## Plasma membrane ATPase (LOC100383137), Zea mays

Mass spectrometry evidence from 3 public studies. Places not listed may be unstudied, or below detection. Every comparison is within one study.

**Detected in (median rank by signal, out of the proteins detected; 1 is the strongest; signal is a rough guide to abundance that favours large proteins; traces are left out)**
• leaf | no. 790 of 1200 (1 study)
• root | no. 1500 of 2100 (3 studies, 45 to 3600)

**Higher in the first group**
• low nitrogen (10% N) vs high nitrogen (100% N), in leaves of popcorn inbred line L80 (low nitrogen use efficiency) at V6 stage: 3.9× (n=3)